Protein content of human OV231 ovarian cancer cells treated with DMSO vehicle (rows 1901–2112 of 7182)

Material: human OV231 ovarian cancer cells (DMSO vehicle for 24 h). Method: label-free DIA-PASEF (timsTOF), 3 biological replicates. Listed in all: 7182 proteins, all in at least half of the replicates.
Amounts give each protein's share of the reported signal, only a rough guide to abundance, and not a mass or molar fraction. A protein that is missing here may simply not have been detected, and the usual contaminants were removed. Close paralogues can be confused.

Protein scribble homolog (SCRIB): 94 ppm; Small COPII coat GTPase SAR1B (SAR1B): 94 ppm; Tudor and KH domain-containing protein (TDRKH): 94 ppm; Syntaxin-12 (STX12): 94 ppm; Mitochondrial import inner membrane translocase subunit TIM16 (PAM16): 93 ppm; Lysosomal protective protein (CTSA): 93 ppm; SWI/SNF-related matrix-associated actin-dependent regulator of chromatin subfamily A member 1 (SMARCA1): 93 ppm; Centromere/kinetochore protein zw10 homolog (ZW10): 93 ppm; Calpain small subunit 1 (CAPNS1): 93 ppm; Required for meiotic nuclear division protein 1 homolog (RMND1): 93 ppm; Cold-inducible RNA-binding protein (CIRBP): 93 ppm; RAD50-interacting protein 1 (RINT1): 93 ppm; Flap endonuclease 1 (FEN1): 93 ppm; Proteasome subunit beta type-6 (PSMB6): 93 ppm; Heterogeneous nuclear ribonucleoprotein H2 (HNRNPH2): 93 ppm; Guided entry of tail-anchored proteins factor CAMLG (CAMLG): 93 ppm; 26S proteasome non-ATPase regulatory subunit 8 (PSMD8): 93 ppm; Prefoldin subunit 2 (PFDN2): 93 ppm; Coilin (COIL): 93 ppm; Ribosome-recycling factor, mitochondrial (MRRF): 93 ppm; Coiled-coil domain-containing protein 90B, mitochondrial (CCDC90B): 93 ppm; Sodium-coupled neutral amino acid symporter 2 (SLC38A2): 93 ppm; Cysteine desulfurase (NFS1): 93 ppm; Transaldolase (TALDO1): 93 ppm.
U3 small nucleolar RNA-associated protein 25 homolog (UTP25): 92 ppm; Carnitine O-palmitoyltransferase 1, liver isoform (CPT1A): 92 ppm; Haloacid dehalogenase-like hydrolase domain-containing 5 (HDHD5): 92 ppm; Mitochondrial ribonuclease P catalytic subunit (PRORP): 92 ppm; COP9 signalosome complex subunit 2 (COPS2): 92 ppm; RNA cytosine C(5)-methyltransferase NSUN2 (NSUN2): 92 ppm; BH3-interacting domain death agonist (BID): 92 ppm; Transmembrane protein 160 (TMEM160): 92 ppm; Probable cysteine--tRNA ligase, mitochondrial (CARS2): 92 ppm; Probable ATP-dependent RNA helicase DDX6 (DDX6): 91 ppm; Protein GOLM2 (GOLM2): 91 ppm; Synaptosomal-associated protein 23 (SNAP23): 91 ppm; Dihydroorotate dehydrogenase (quinone), mitochondrial (DHODH): 91 ppm; Vesicle-associated membrane protein 3 (VAMP3): 91 ppm; Peflin (PEF1): 91 ppm; Probable ATP-dependent RNA helicase DHX37 (DHX37): 91 ppm; Splicing factor 3B subunit 6 (SF3B6): 91 ppm; ATP-dependent 6-phosphofructokinase, platelet type (PFKP): 91 ppm; Myosin-3 (MYH3): 91 ppm; Pumilio homolog 1 (PUM1): 91 ppm; Small integral membrane protein 20 (SMIM20): 91 ppm; Nuclear pore complex protein Nup214 (NUP214): 91 ppm; Peptidyl-prolyl cis-trans isomerase FKBP14 (FKBP14): 91 ppm; Evolutionarily conserved signaling intermediate in Toll pathway, mitochondrial (ECSIT): 91 ppm.
DDRGK domain-containing protein 1 (DDRGK1): 91 ppm; Insulin-like growth factor 2 mRNA-binding protein 2 (IGF2BP2): 91 ppm; Golgi phosphoprotein 3 (GOLPH3): 91 ppm; Ras-related protein Rab-3D (RAB3D): 90 ppm; Protein-L-isoaspartate(D-aspartate) O-methyltransferase (PCMT1): 90 ppm; Costars family protein ABRACL (ABRACL): 90 ppm; Obg-like ATPase 1 (OLA1): 90 ppm; Chromatin assembly factor 1 subunit A (CHAF1A): 90 ppm; Histone-lysine N-methyltransferase 2D (KMT2D): 90 ppm; Eukaryotic translation initiation factor 3 subunit J (EIF3J): 90 ppm; Long-chain fatty acid transport protein 4 (SLC27A4): 90 ppm; Adenylyl cyclase-associated protein 1 (CAP1): 90 ppm; 26S proteasome non-ATPase regulatory subunit 13 (PSMD13): 90 ppm; Zinc finger homeobox protein 4 (ZFHX4): 90 ppm; Histone H3-like centromeric protein A (CENPA): 90 ppm; Squalene monooxygenase (SQLE): 90 ppm; Nucleolar protein 9 (NOP9): 90 ppm; Translation machinery-associated protein 16 (TMA16): 90 ppm; Double-strand-break repair protein rad21 homolog (RAD21): 90 ppm; Neurolysin, mitochondrial (NLN): 90 ppm; Ribosomal protein S6 kinase alpha-1 (RPS6KA1): 90 ppm; Multifunctional procollagen lysine hydroxylase and glycosyltransferase LH3 (PLOD3): 90 ppm; Hsc70-interacting protein (ST13): 90 ppm; Extended synaptotagmin-2 (ESYT2): 90 ppm.
S-formylglutathione hydrolase (ESD): 89 ppm; Uridine-cytidine kinase 2 (UCK2): 89 ppm; Zinc finger protein 638 (ZNF638): 89 ppm; Zyxin (ZYX): 89 ppm; Sodium bicarbonate cotransporter 3 (SLC4A7): 89 ppm; Signal recognition particle subunit SRP72 (SRP72): 89 ppm; Large ribosomal subunit protein mL64 (GADD45GIP1): 89 ppm; Nucleoporin p58/p45 (NUP58): 89 ppm; Nuclear receptor subfamily 0 group B member 1 (NR0B1): 89 ppm; Nurim (NRM): 89 ppm; Nucleoside diphosphate kinase, mitochondrial (NME4): 89 ppm; Thymidylate synthase (TYMS): 89 ppm; H(+)/Cl(-) exchange transporter 3 (CLCN3): 89 ppm; Nicotinamide phosphoribosyltransferase (NAMPT): 89 ppm; La-related protein 4B (LARP4B): 88 ppm; Pre-mRNA-splicing factor SYF2 (SYF2): 88 ppm; Transmembrane protein 214 (TMEM214): 88 ppm; Transformation/transcription domain-associated protein (TRRAP): 88 ppm; Syntaxin-10 (STX10): 88 ppm; Ubiquitin carboxyl-terminal hydrolase 14 (USP14): 88 ppm; Zinc finger protein 629 (ZNF629): 88 ppm; RNA 3'-terminal phosphate cyclase-like protein (RCL1): 88 ppm; Armadillo repeat-containing protein 10 (ARMC10): 88 ppm; Seizure 6-like protein 2 (SEZ6L2): 88 ppm.
Perilipin-3 (PLIN3): 88 ppm; Macoilin (MACO1): 88 ppm; General vesicular transport factor p115 (USO1): 88 ppm; Notchless protein homolog 1 (NLE1): 88 ppm; Tyrosine--tRNA ligase, cytoplasmic (YARS1): 88 ppm; Aldo-keto reductase family 1 member B1 (AKR1B1): 88 ppm; Serine/threonine-protein kinase PLK1 (PLK1): 88 ppm; DNA-directed RNA polymerase II subunit RPB3 (POLR2C): 88 ppm; Long-chain fatty acid transport protein 2 (SLC27A2): 88 ppm; Protein spinster homolog 1 (SPNS1): 88 ppm; Sister chromatid cohesion protein PDS5 homolog A (PDS5A): 87 ppm; Enhancer of mRNA-decapping protein 4 (EDC4): 87 ppm; Trimeric intracellular cation channel type A (TMEM38A): 87 ppm; Myosin-10 (MYH10): 87 ppm; NIF3-like protein 1 (NIF3L1): 87 ppm; RNA polymerase-associated protein LEO1 (LEO1): 87 ppm; AP-4 complex subunit mu-1 (AP4M1): 87 ppm; DCC-interacting protein 13-alpha (APPL1): 87 ppm; Zinc phosphodiesterase ELAC protein 2 (ELAC2): 87 ppm; Ras-related protein Rab-27A (RAB27A): 87 ppm; Putative beta-actin-like protein 3 (POTEKP): 87 ppm; Alpha-centractin (ACTR1A): 87 ppm; Collagen alpha-3(VI) chain (COL6A3): 87 ppm; Origin recognition complex subunit 3 (ORC3): 87 ppm.
Cytochrome c oxidase assembly factor 7 (COA7): 87 ppm; Molybdate-anion transporter (MFSD5): 87 ppm; Golgi-associated PDZ and coiled-coil motif-containing protein (GOPC): 87 ppm; Translocon-associated protein subunit gamma (SSR3): 87 ppm; Sideroflexin-3 (SFXN3): 87 ppm; Cytoplasmic FMR1-interacting protein 1 (CYFIP1): 87 ppm; A-kinase anchor protein 17A (AKAP17A): 86 ppm; Trophoblast glycoprotein (TPBG): 86 ppm; Beta-hexosaminidase subunit alpha (HEXA): 86 ppm; Probable ATP-dependent RNA helicase DDX41 (DDX41): 86 ppm; Distal membrane-arm assembly complex protein 1 (DMAC1): 86 ppm; Mitochondrial import inner membrane translocase subunit TIM14 (DNAJC19): 86 ppm; Interferon-stimulated 20 kDa exonuclease-like 2 (ISG20L2): 86 ppm; GPI-anchor transamidase component PIGU (PIGU): 86 ppm; cAMP-dependent protein kinase catalytic subunit alpha (PRKACA): 86 ppm; Smad nuclear-interacting protein 1 (SNIP1): 86 ppm; Mitochondrial tRNA-specific 2-thiouridylase 1 (TRMU): 86 ppm; Pre-mRNA-splicing factor RBM22 (RBM22): 86 ppm; Large ribosomal subunit protein mL43 (MRPL43): 86 ppm; DNA-directed RNA polymerase, mitochondrial (POLRMT): 86 ppm; Farnesyl pyrophosphate synthase (FDPS): 86 ppm; SURP and G-patch domain-containing protein 2 (SUGP2): 85 ppm; Cytosolic 5'-nucleotidase 3A (NT5C3A): 85 ppm; UTP--glucose-1-phosphate uridylyltransferase (UGP2): 85 ppm.
WD repeat-containing protein 74 (WDR74): 85 ppm; Rho GTPase-activating protein 1 (ARHGAP1): 85 ppm; Zinc finger CCCH-type antiviral protein 1 (ZC3HAV1): 85 ppm; Thioredoxin reductase 2, mitochondrial (TXNRD2): 85 ppm; Polypeptide N-acetylgalactosaminyltransferase 14 (GALNT14): 85 ppm; Transcription termination factor 2 (TTF2): 85 ppm; Multiple inositol polyphosphate phosphatase 1 (MINPP1): 85 ppm; MAX gene-associated protein (MGA): 85 ppm; Interferon-inducible double-stranded RNA-dependent protein kinase activator A (PRKRA): 85 ppm; Endonuclease G, mitochondrial (ENDOG): 85 ppm; F-actin-capping protein subunit alpha-2 (CAPZA2): 85 ppm; MTOR-associated protein MEAK7 (MEAK7): 85 ppm; Retinol dehydrogenase 13 (RDH13): 85 ppm; Hexokinase HKDC1 (HKDC1): 85 ppm; Glycerol-3-phosphate acyltransferase 4 (GPAT4): 85 ppm; Septin-2 (SEPTIN2): 85 ppm; Disks large homolog 1 (DLG1): 85 ppm; Histone-lysine N-methyltransferase ASH1L (ASH1L): 84 ppm; Methylmalonyl-CoA mutase, mitochondrial (MMUT): 84 ppm; Probable cytosolic iron-sulfur protein assembly protein CIAO1 (CIAO1): 84 ppm; Type 2 phosphatidylinositol 4,5-bisphosphate 4-phosphatase (PIP4P2): 84 ppm; Solute carrier family 12 member 6 (SLC12A6): 84 ppm; Probable RNA-binding protein 19 (RBM19): 84 ppm; DnaJ homolog subfamily C member 5 (DNAJC5): 84 ppm.
Protein BUD31 homolog (BUD31): 84 ppm; Replication factor C subunit 4 (RFC4): 84 ppm; Thymosin beta-4 (TMSB4X): 84 ppm; EGF domain-specific O-linked N-acetylglucosamine transferase (EOGT): 84 ppm; sn-1-specific diacylglycerol lipase ABHD11 (ABHD11): 84 ppm; Katanin p80 WD40 repeat-containing subunit B1 (KATNB1): 84 ppm; Serum response factor-binding protein 1 (SRFBP1): 84 ppm; Metastasis-associated protein MTA1 (MTA1): 84 ppm; Calmodulin-regulated spectrin-associated protein 1 (CAMSAP1): 84 ppm; Tight junction protein 1 (TJP1): 84 ppm; Splicing factor, suppressor of white-apricot homolog (SFSWAP): 84 ppm; rRNA methyltransferase 3, mitochondrial (MRM3): 84 ppm; CXXC-type zinc finger protein 1 (CXXC1): 84 ppm; Short coiled-coil protein (SCOC): 84 ppm; High mobility group protein B3 (HMGB3): 84 ppm; Scavenger receptor class B member 1 (SCARB1): 83 ppm; Membrane-associated phosphatidylinositol transfer protein 1 (PITPNM1): 83 ppm; Mitochondrial Rho GTPase 2 (RHOT2): 83 ppm; E3 ubiquitin-protein ligase HERC2 (HERC2): 83 ppm; Regulator of microtubule dynamics protein 1 (RMDN1): 83 ppm; Mitochondrial fission regulator 1-like (MTFR1L): 83 ppm; Ganglioside-induced differentiation-associated protein 1 (GDAP1): 83 ppm; UV radiation resistance-associated gene protein (UVRAG): 83 ppm; Tryptophan--tRNA ligase, cytoplasmic (WARS1): 83 ppm.
Spermatid perinuclear RNA-binding protein (STRBP): 83 ppm; Pre-rRNA-processing protein TSR1 homolog (TSR1): 83 ppm; Histone H1.0 (H1-0): 83 ppm; Short/branched chain specific acyl-CoA dehydrogenase, mitochondrial (ACADSB): 83 ppm; Integrin alpha-5 (ITGA5): 83 ppm; THO complex subunit 5 (THOC5): 83 ppm; Sphingolipid delta(4)-desaturase DES1 (DEGS1): 83 ppm; Complex III assembly factor LYRM7 (LYRM7): 83 ppm; RNA-binding protein 34 (RBM34): 83 ppm; Vitamin K-dependent gamma-carboxylase (GGCX): 83 ppm; Lysosomal acid phosphatase (ACP2): 83 ppm; DNA-directed RNA polymerase II subunit RPB9 (POLR2I): 82 ppm; Ubiquitin carboxyl-terminal hydrolase 9X (USP9X): 82 ppm; Sialidase-1 (NEU1): 82 ppm; Ribonucleases P/MRP protein subunit POP1 (POP1): 82 ppm; Fatty acid-binding protein 5 (FABP5): 82 ppm; AP-3 complex subunit delta-1 (AP3D1): 82 ppm; Tetratricopeptide repeat protein 1 (TTC1): 82 ppm; Mitochondrial import inner membrane translocase subunit Tim23 (TIMM23): 82 ppm; Protein IWS1 homolog (IWS1): 82 ppm.